Title: EZH1 immunoprecipitation interactome in quiescent human fibroblasts

EZH1 is a histone H3 lysine 27 methyltransferase and an alternative catalytic subunit of Polycomb repressive complex 2. It is expressed in non-dividing cells, where its paralogue EZH2 tends to be low. Endogenous EZH1 was immunoprecipitated from nuclease-treated lysates of quiescent human fibroblasts and compared with a non-specific IgG pull-down.

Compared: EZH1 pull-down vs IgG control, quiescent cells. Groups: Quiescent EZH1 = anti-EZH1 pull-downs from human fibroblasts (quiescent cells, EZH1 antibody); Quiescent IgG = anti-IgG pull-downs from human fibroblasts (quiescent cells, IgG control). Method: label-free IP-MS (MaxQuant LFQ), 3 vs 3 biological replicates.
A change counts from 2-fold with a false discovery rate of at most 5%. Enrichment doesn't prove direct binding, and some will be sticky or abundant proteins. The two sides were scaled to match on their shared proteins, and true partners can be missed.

Of 1048 proteins compared, 63 were enriched.

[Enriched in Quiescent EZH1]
- SUZ12 – Polycomb protein SUZ12  3200x, 3/3 agree, q=2e-08
- CDK5RAP3 – CDK5 regulatory subunit-associated protein 3  92x, 3/3 agree, q=2e-06
- RBBP4 – Histone-binding protein RBBP4  82x, 3/3 agree, q=7e-06
- RBBP7 – Histone-binding protein RBBP7  30x, 3/3 agree, q=0.0005
- HDAC2 – Histone deacetylase 2  19x, 3/3 agree, q=4e-05
- COL6A2 – Collagen alpha-2(VI) chain  16x, 3/3 agree, q=1e-05
- PHF1 – PHD finger protein 1  15x, 3/3 agree, q=0.0001
- COL6A1 – Collagen alpha-1(VI) chain  6.8x, 3/3 agree, q=5e-06
- CALCOCO2 – Calcium-binding and coiled-coil domain-containing protein 2  4.8x, 3/3 agree, q=0.03
- AP2A1 – AP-2 complex subunit alpha-1  4.2x, 3/3 agree, q=2e-05
- COL6A3 – Collagen alpha-3(VI) chain  3.7x, 3/3 agree, q=5e-06
- GANAB – Neutral alpha-glucosidase AB  3.6x, 3/3 agree, q=0.0002
- UFL1 – E3 UFM1-protein ligase 1  3.2x, 3/3 agree, q=0.04
- AP2B1 – AP-2 complex subunit beta  3.1x, 3/3 agree, q=0.005
- HS2ST1 – Heparan sulfate 2-O-sulfotransferase 1  3x, 3/3 agree, q=0.01
- HSP90B1 – Endoplasmin  2.9x, 3/3 agree, q=0.003
- VDAC1 – Non-selective voltage-gated ion channel VDAC1  2.8x, 3/3 agree, q=0.003
- PLOD3 – Multifunctional procollagen lysine hydroxylase and glycosyltransferase LH3  2.6x, 3/3 agree, q=0.005
- ITGA5 – Integrin alpha-5  2.6x, 3/3 agree, q=0.01
- TUBB3 – Tubulin beta-3 chain  2.6x, 3/3 agree, q=0.0006
- CTBP1 – C-terminal-binding protein 1  2.6x, 3/3 agree, q=0.0004
- AP2M1 – AP-2 complex subunit mu  2.6x, 3/3 agree, q=0.0009
- GNB2 – Guanine nucleotide-binding protein G(I)/G(S)/G(T) subunit beta-2  2.3x, 3/3 agree, q=0.005
- S100A10 – Protein S100-A10  2.1x, 3/3 agree, q=0.007
- CALR – Calreticulin  2x, 3/3 agree, q=0.01
- ABCC4 – ATP-binding cassette sub-family C member 4  2x, 3/3 agree, q=0.02
- ATP1A1 – Sodium/potassium-transporting ATPase subunit alpha-1  2x, 3/3 agree, q=0.01

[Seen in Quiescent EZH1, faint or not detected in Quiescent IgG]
- EZH1 – Histone-lysine N-methyltransferase EZH1  3/3 replicates
- GOLM2 – Protein GOLM2  3/3 replicates
- MIDEAS – Mitotic deacetylase-associated SANT domain protein  3/3 replicates
- KMT2B – Histone-lysine N-methyltransferase 2B  3/3 replicates
- AEBP2 – Zinc finger protein AEBP2  3/3 replicates
- DNTTIP1 – Deoxynucleotidyltransferase terminal-interacting protein 1  3/3 replicates
- C10orf12 – C10orf12 protein  3/3 replicates
- JARID2 – Protein Jumonji  3/3 replicates
- CRIM1 – Cysteine-rich motor neuron 1 protein  3/3 replicates
- EZH2 – Histone-lysine N-methyltransferase EZH2  3/3 replicates
- HDAC1 – Histone deacetylase 1  3/3 replicates
- TFEB – Transcription factor EB  3/3 replicates
- TBK1 – Serine/threonine-protein kinase TBK1  3/3 replicates
- MTF2 – Metal-response element-binding transcription factor 2  3/3 replicates
- PHF19 – PHD finger protein 19  3/3 replicates
- ASH2L – Set1/Ash2 histone methyltransferase complex subunit ASH2  3/3 replicates
- DMXL2 – DmX-like protein 2  3/3 replicates
- RBBP5 – Retinoblastoma-binding protein 5  3/3 replicates
- AP2S1 – AP-2 complex subunit sigma  3/3 replicates
- TUBA1C – Tubulin alpha-1C chain  3/3 replicates
- SERPINE1 – Plasminogen activator inhibitor 1  3/3 replicates
- TFE3 – Transcription factor E3  3/3 replicates
- VPS16 – Vacuolar protein sorting-associated protein 16 homolog  3/3 replicates
- KPNA4 – Importin subunit alpha-3  3/3 replicates
- KPNA2 – Importin subunit alpha-1  3/3 replicates
- TMEM59 – Transmembrane protein 59  3/3 replicates
- HCFC1 – Host cell factor 1  3/3 replicates
- PDIA4 – Protein disulfide-isomerase A4  3/3 replicates
- YEATS2 – YEATS domain-containing protein 2  3/3 replicates
- AMPD2 – AMP deaminase 2  3/3 replicates
- PMS1 – PMS1 protein homolog 1  3/3 replicates
- HCFC2 – Host cell factor 2  3/3 replicates
- VDAC3 – Non-selective voltage-gated ion channel VDAC3  3/3 replicates
- SNRNP27 – U4/U6.U5 small nuclear ribonucleoprotein 27 kDa protein  3/3 replicates
- GSTP1 – Glutathione S-transferase P  3/3 replicates
- COX6B1 – Cytochrome c oxidase subunit 6B1  3/3 replicates

Besides the PRC2 core (SUZ12, RBBP4, RBBP7) and accessory subunits (PHF1, AEBP2, JARID2, C10orf12), the EZH1 pull-down recovers HDAC1, HDAC2, MIDEAS and DNTTIP1, the components of the MiDAC deacetylase complex. Collagen VI chains, AP-2 adaptor subunits and ER chaperones such as HSP90B1 and calreticulin are abundant fibroblast proteins and are probably non-specific binders.